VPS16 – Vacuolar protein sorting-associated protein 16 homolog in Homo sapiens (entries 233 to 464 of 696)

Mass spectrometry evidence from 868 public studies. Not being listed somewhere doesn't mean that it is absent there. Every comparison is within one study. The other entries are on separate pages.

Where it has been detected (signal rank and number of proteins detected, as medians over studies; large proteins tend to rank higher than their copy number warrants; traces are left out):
• transplanted colon organoids; no. 2100 of 4700 (1 study)
• SK-OV-3 cells; no. 2100 of 4900 (2 studies, 1900 to 2400)
• neuroepithelial stem cells; no. 1700 of 3200 (1 study)
• A549 cells (Homo sapiens with Simian adenovirus Y25 with Severe acute respiratory syndrome coronavirus 2); no. 2500 of 6400 (1 study)
• peripheral blood AML blasts; no. 2300 of 5500 (1 study)
• HPB-ALL cells; no. 1800 of 3200 (1 study)
• entorhinal cortex; no. 2100 of 4800 (1 study)
• glioblastoma cells; no. 2600 of 7200 (3 studies, 1600 to 2800)
• leukemic stem/progenitor cells; no. 2700 of 7800 (1 study)
• HEK293A cells; no. 2000 of 4400 (1 study)
• sputum; no. 1600 of 2600 (1 study)
• AML cells; no. 2400 of 5800 (4 studies, 2300 to 3200)
• MOLM-13 cells; no. 2400 of 5800 (3 studies, 2300 to 2800)
• bone marrow mesenchymal stromal cells; no. 2200 of 4800 (2 studies, 2100 to 2200)
• MOLT-16 cells; no. 1800 of 3400 (1 study)
• osteosarcoma cells; no. 2600 of 7100 (1 study)
• olfactory mucosa; no. 1800 of 3300 (1 study)
• myoblasts; no. 1800 of 3400 (1 study)
• TT cells; no. 2800 of 8100 (1 study)
• kidney endothelial cells; no. 2900 of 8500 (1 study)
• K562 cells; no. 2500 of 6200 (19 studies, middle half 2200 to 2900)
• granulosa cells; no. 2300 of 5200 (2 studies, 1800 to 2700)
• dentate gyrus; no. 2200 of 4900 (1 study)
• CD3+ T cells; no. 1800 of 3100 (1 study)
• MV4-11 cells; no. 2500 of 6300 (6 studies, 2000 to 2800)
• THP-1 macrophages; no. 2300 of 5500 (6 studies, 930 to 2700)
• CD8+ T cells; no. 1600 of 2600 (1 study)
• OCI-AML2 cells; no. 2300 of 5200 (2 studies, 2000 to 2600)
• bronchial epithelial cells (Homo sapiens with Severe acute respiratory syndrome-related coronavirus); no. 2300 of 5400 (1 study)
• urothelial cells; no. 2700 of 7500 (1 study)
• blood outgrowth endothelial cells; no. 2900 of 8300 (1 study)
• T-ALL cells; no. 2700 of 7500 (1 study)
• neural progenitor cells; no. 2600 of 6500 (4 studies, 1200 to 3400)
• HFF-1 cells; no. 2200 of 4700 (4 studies, 1900 to 2600)
• tonsil; no. 2200 of 5000 (1 study)
• OV81.2 cells; no. 2700 of 7200 (1 study)
• glioma stem cells; no. 2700 of 7000 (3 studies, 1700 to 3600)
• skin tumor; no. 2600 of 6500 (1 study)
• PL-21 cells; no. 2400 of 5700 (1 study)
• urothelial cells (Homo sapiens with BK polyomavirus); no. 2800 of 7500 (1 study)
• MDA-MB-231-LM2 cells; no. 2400 of 5600 (1 study)
• skin fibroblasts; no. 2100 of 4300 (6 studies, 1200 to 2500)
• cardiac endothelial cells; no. 2900 of 8400 (1 study)
• PNT1A cells; no. 2300 of 5300 (1 study)
• chronic lymphocytic leukemia cells; no. 2000 of 3800 (3 studies, 960 to 2200)
• JJN-3 cells; no. 3000 of 8400 (1 study)
• pluripotent stem cell-derived neurons; no. 2100 of 4100 (1 study)
• brain organoids (Homo sapiens with Oropouche virus); no. 2300 of 5200 (1 study)
• 1BR3-hTERT cells; no. 2800 of 7400 (1 study)
• lung; no. 2400 of 5300 (6 studies, 2000 to 3100)
• CaOV3 cells; no. 2300 of 5000 (1 study)
• A375 cells; no. 2500 of 6100 (11 studies, middle half 2300 to 2700)
• circulating osteoprogenitor cells; no. 1700 of 2900 (1 study)
• lung microvascular endothelial cells; no. 2200 of 4600 (1 study)
• glioblastoma stem cells; no. 1900 of 3400 (1 study)
• cerebral cortex; no. 2400 of 5500 (4 studies, 2000 to 3900)
• U2OS cells; no. 2700 of 6600 (13 studies, middle half 2300 to 3000)
• A549 cells (Homo sapiens with Influenza A virus); no. 3000 of 8600 (3 studies, 2200 to 5800)
• breast tumor; no. 2200 of 4500 (4 studies, 1800 to 3100)
• A673 cells; no. 2500 of 5900 (2 studies, 2500 to 2600)
• lung endothelial cells; no. 3000 of 8500 (1 study)
• naive T cells; no. 2400 of 5400 (1 study)
• ovarian tumor; no. 2800 of 7300 (3 studies, 2700 to 2900)
• EOL-1 cells; no. 2500 of 5900 (1 study)
• 451Lu cells; no. 2100 of 4000 (1 study)
• pelvis; no. 2400 of 5400 (1 study)
• BJ-5ta cells; no. 2600 of 6400 (1 study)
• HT-1080 cells; no. 3000 of 8200 (3 studies, 2800 to 3200)
• middle temporal gyrus; no. 1900 of 3200 (1 study)
• PEO1 cells; no. 2600 of 6300 (1 study)
• fibroblasts; no. 2800 of 7000 (4 studies, 1700 to 3100)
• SW480 cells; no. 2900 of 7400 (6 studies, 2200 to 3500)
• SK-MEL-2 cells; no. 2700 of 6600 (1 study)
• CD8+ T cell clones; no. 1800 of 2800 (1 study)
• sensorimotor cortex; no. 1900 of 3200 (1 study)
• SUM159PT cells; no. 2600 of 6000 (4 studies, 1500 to 2900)
• prostate cancer cells; no. 3300 of 9600 (1 study)
• gingival crevicular fluid (Homo sapiens with microbial community); no. 1700 of 2500 (1 study)
• memory T cells; no. 2500 of 5500 (1 study)
• MEG-01 cells; no. 2900 of 7300 (2 studies, 2300 to 3400)
• BE(2)-C cells; no. 2500 of 5400 (2 studies, 1700 to 3200)
• liver endothelial cells; no. 3100 of 8400 (1 study)
• colon goblet cells; no. 2800 of 6800 (1 study)
• MM.1S cells; no. 2600 of 5900 (7 studies, 2100 to 3100)
• kidney; no. 2200 of 4200 (4 studies, 1900 to 3000)
• OCI-AML3 cells; no. 2400 of 5200 (2 studies, 2200 to 2600)
• HPAC cells; no. 2600 of 6100 (1 study)
• frontal lobe; no. 1800 of 3000 (1 study)
• RERF-LC-KJ cells; no. 1900 of 3300 (1 study)
• sperm; no. 2400 of 5000 (3 studies, 1700 to 3300)
• foreskin fibroblasts; no. 2900 of 7200 (1 study)
• epithelium overlying fibroblastic foci; no. 1700 of 2500 (1 study)
• HSB-2 cells; no. 1900 of 3300 (1 study)
• iPSC-derived cardiomyocytes; no. 2700 of 6200 (5 studies, 1400 to 3800)
• U937 cells; no. 2500 of 5400 (6 studies, 1700 to 2800)
• Kasumi-1 cells; no. 2300 of 4500 (3 studies, 1800 to 2700)
• IMR-90 cells; no. 2900 of 7500 (1 study)
• K029A cells; no. 2800 of 6600 (1 study)
• CD4+ T cells; no. 3000 of 7700 (3 studies, 1600 to 4000)
• RKO cells; no. 2900 of 7100 (4 studies, 2000 to 3500)
• adipocytes; no. 2100 of 3700 (2 studies)
• exocrine pancreas; no. 2600 of 5800 (2 studies, 1900 to 3200)
• liver metastasis; no. 2900 of 7000 (1 study)
• H1299 cells; no. 3000 of 7500 (2 studies, 2500 to 3400)
• ML-2 cells; no. 2600 of 5800 (1 study)
• H9 embryonic stem cells; no. 2300 of 4600 (1 study)
• CA1 region of hippocampus; no. 2500 of 5300 (1 study)
• MCF-7 cells; no. 2800 of 6400 (19 studies, middle half 2300 to 3300)
• ventricular zone; no. 1700 of 2600 (1 study)
• Huh7 cells (Homo sapiens with SARS coronavirus); no. 2800 of 6500 (1 study)
• NCI-H2030 cells; no. 2700 of 6200 (1 study)
• hESC-derived organoids; no. 2900 of 7200 (1 study)
• peripheral blood leukocytes; no. 2200 of 4100 (1 study)
• Huh7 cells (Homo sapiens with MERS coronavirus); no. 2900 of 6900 (1 study)
• pancreatic islets; no. 2600 of 5800 (2 studies, 2600 to 2700)
• C3A cells; no. 2000 of 3400 (1 study)
• SaOS-2 cells; no. 2500 of 5400 (2 studies)
• SET-2 cells; no. 2700 of 5900 (1 study)
• iPSC-derived neural cells; no. 3200 of 8300 (1 study)
• urothelial tumoroids; no. 2200 of 3800 (1 study)
• synovial membrane; no. 2900 of 7000 (1 study)
• craniopharyngioma; no. 2500 of 5300 (1 study)
• HFF-1 cells (Homo sapiens with Monkeypox virus); no. 1900 of 3000 (1 study)
• OE19 cells; no. 2000 of 3200 (1 study)
• MM6 cells; no. 2700 of 5900 (1 study)
• ALL-SIL cells; no. 2000 of 3300 (1 study)
• JHOC-5 cells; no. 2900 of 6900 (2 studies, 2000 to 3800)
• OKF6/TERT1 cells; no. 2300 of 4100 (1 study)
• HFF-1 cells (Homo sapiens with Human betaherpesvirus 5); no. 2500 of 5100 (1 study)
• brain endothelial cells; no. 3200 of 8500 (1 study)
• H4 cells; no. 2500 of 5100 (1 study)
• SKM-1 cells; no. 2700 of 6000 (1 study)
• keratinocytes; no. 2300 of 4200 (5 studies, 1800 to 2600)
• THP-1 cells (Homo sapiens with Semliki Forest virus); no. 2500 of 4900 (1 study)
• CD8+ CAR-T cells; no. 2800 of 6400 (1 study)
• MCF10A cells; no. 3000 of 7200 (5 studies, 2100 to 3500)
• lymphoma cell lines; no. 3400 of 9100 (1 study)
• regulatory T cells; no. 2000 of 3100 (1 study)
• OCI-Ly1 cells; no. 3200 of 7900 (1 study)
• OVCAR-8 cells; no. 2800 of 6300 (2 studies, 2000 to 3700)
• Caco-2 cells; no. 2600 of 5200 (5 studies, 2400 to 3400)
• midbrain organoids; no. 2800 of 6300 (1 study)
• HaCaT cells (Homo sapiens with Human alphaherpesvirus 1); no. 2700 of 5800 (1 study)
• SW620 cells; no. 2900 of 6700 (4 studies, 1000 to 2900)
• A2780 cells; no. 3100 of 7300 (3 studies, 1900 to 3200)
• premotor cortex; no. 2200 of 3700 (1 study)
• acute myeloid leukemia cells; no. 2400 of 4300 (1 study)
• perirhinal cortex; no. 2500 of 4900 (1 study)
• iPSC-derived endothelial cells; no. 2900 of 6700 (1 study)
• A549-ACE2 cells; no. 2700 of 5700 (3 studies, 1400 to 3600)
• A549 cells; no. 3000 of 6900 (21 studies, middle half 2500 to 3600)
• temporal lobe; no. 2200 of 3800 (1 study)
• colon organoids; no. 2600 of 5400 (2 studies, 1900 to 3400)
• A549-ACE2 cells (Homo sapiens with Severe acute respiratory syndrome coronavirus 2); no. 2700 of 5700 (3 studies, 1300 to 3600)
• HMEC-1 cells; no. 2100 of 3300 (1 study)
• A-498 cells; no. 2600 of 5300 (2 studies, 1800 to 3400)
• iPS cells; no. 3100 of 7100 (2 studies, 2900 to 3200)
• NCI-H929 cells; no. 3300 of 8500 (1 study)
• pericytes (Homo sapiens with Human immunodeficiency virus 1 with Severe acute respiratory syndrome coronavirus 2); no. 2900 of 6500 (1 study)
• N/TERT-1 keratinocytes; no. 3000 of 6900 (1 study)
• SK-N-BE(2) cells; no. 2900 of 6600 (2 studies, 2300 to 3600)
• iPSC-derived midbrain dopaminergic neurons; no. 3000 of 6800 (2 studies, 2500 to 3500)
• embryonic stem cells; no. 3400 of 9000 (3 studies, 3200 to 4700)
• 22Rv1 cells; no. 2900 of 6300 (4 studies, 2100 to 3700)
• MDA-MB-231 cells; no. 2800 of 5900 (19 studies, middle half 2400 to 3400)
• SNU-C5 cells (Homo sapiens with Escherichia coli); no. 3500 of 9100 (1 study)
• bronchial epithelial cells (Homo sapiens with Severe acute respiratory syndrome coronavirus 2); no. 2700 of 5400 (1 study)
• LM2 cells; no. 3100 of 7400 (1 study)
• neural stem cells; no. 3300 of 8400 (2 studies, 2900 to 3800)
• conventional CD4+ T cells; no. 2000 of 3000 (1 study)
• BT-20 cells; no. 2800 of 6000 (2 studies, 2400 to 3300)
• trophoblast stem cells; no. 2600 of 5200 (2 studies, 2200 to 3100)
• SIG-M5 cells; no. 2800 of 5800 (1 study)
• aortic endothelial cells; no. 3400 of 8600 (1 study)
• RPE1 cells; no. 2600 of 5100 (2 studies, 2400 to 2900)
• pancreas; no. 2900 of 6300 (2 studies, 2500 to 3300)
• P12-ICHIKAWA cells; no. 2100 of 3300 (1 study)
• pericytes (Homo sapiens with Severe acute respiratory syndrome coronavirus 2); no. 3000 of 6500 (1 study)
• HCT116 cells; no. 3000 of 6700 (19 studies, middle half 2500 to 3400)
• HAP1 cells; no. 3100 of 7100 (10 studies, middle half 2800 to 3400)
• OPM-2 cells; no. 3300 of 8100 (1 study)
• colorectal adenoma; no. 2700 of 5200 (2 studies, 2500 to 2900)
• honeycomb cyst airway; no. 2200 of 3500 (1 study)
• KG-1a cells; no. 2900 of 6000 (1 study)
• cervical squamous cell carcinoma cells; no. 3000 of 6300 (1 study)
• Mono-Mac-6 cells; no. 2900 of 6000 (1 study)
• Ishikawa cells; no. 3100 of 6800 (1 study)
• THP-1 cells; no. 2800 of 5500 (14 studies, middle half 2300 to 3100)
• tumor pericytes; no. 2800 of 5600 (1 study)
• skin; no. 2600 of 5000 (4 studies, 2300 to 3000)
• AMO-1 cells; no. 2700 of 5300 (1 study)
• WaGa cells (Homo sapiens with Merkel cell polyomavirus); no. 2400 of 4200 (1 study)
• LM3 cells; no. 2700 of 5300 (1 study)
• T-REx-293 cells; no. 3200 of 7100 (2 studies, 2500 to 3800)
• HCC1937 cells; no. 2400 of 4100 (1 study)
• epidermis of skin equivalent; no. 2300 of 3700 (1 study)
• UT-7 cells; no. 2900 of 5900 (1 study)
• liver spheroids; no. 2900 of 5900 (1 study)
• SNU-C5 cells; no. 3400 of 8000 (1 study)
• hippocampus; no. 2600 of 4800 (3 studies, 2500 to 2700)
• aortic smooth muscle cells; no. 2800 of 5300 (1 study)
• HEL92.1.7 cells; no. 2900 of 5800 (1 study)
• diffuse intrinsic pontine glioma cells; no. 2200 of 3300 (1 study)
• QH cells; no. 2300 of 3500 (1 study)
• induced regulatory T cells; no. 2300 of 3500 (1 study)
• LS180 cells; no. 4000 of 11000 (1 study)
• mesangial cells; no. 3200 of 6800 (1 study)
• MDA-MB-468 cells; no. 3000 of 6200 (4 studies, 2400 to 3800)
• cancer-associated fibroblasts; no. 3100 of 6700 (2 studies, 2700 to 3600)
• astrocytes; no. 2600 of 4800 (2 studies, 2200 to 3100)
• SD-1 cells; no. 2900 of 5700 (1 study)
• DLD-1 cells; no. 3100 of 6600 (5 studies, 1300 to 3400)
• KG-1 cells; no. 3000 of 6000 (1 study)
• PLB-985 cells; no. 3000 of 5900 (1 study)
• VCaP cells; no. 3100 of 6300 (2 studies, 2700 to 3500)
• intestinal epithelial cell monolayers; no. 2900 of 5500 (1 study)
• vertebra; no. 3000 of 5700 (1 study)
• esophagus; no. 3000 of 5900 (2 studies, 2900 to 3100)
• KGN cells; no. 2600 of 4600 (2 studies)
• KM12C cells; no. 3200 of 6800 (1 study)
• bone marrow mesenchymal progenitor cells; no. 2300 of 3500 (1 study)
• left ventricle; no. 3100 of 6200 (3 studies, 2800 to 3400)
• cerebellum; no. 2400 of 3700 (4 studies, 1900 to 2700)
• AGS cells; no. 2800 of 5300 (3 studies, 2700 to 3000)
• WM239A cells; no. 3300 of 7200 (1 study)
• HPNE cells; no. 2800 of 4900 (1 study)
• induced pluripotent stem cells; no. 3500 of 7800 (13 studies, middle half 2700 to 3800)
• Flp-In T-REx 293 cells; no. 3600 of 8300 (1 study)
• neurons; no. 3000 of 5800 (1 study)
• left atrium; no. 2900 of 5300 (1 study)
• SW1990 cells; no. 3300 of 7000 (1 study)
• double-positive cells; no. 3000 of 5800 (1 study)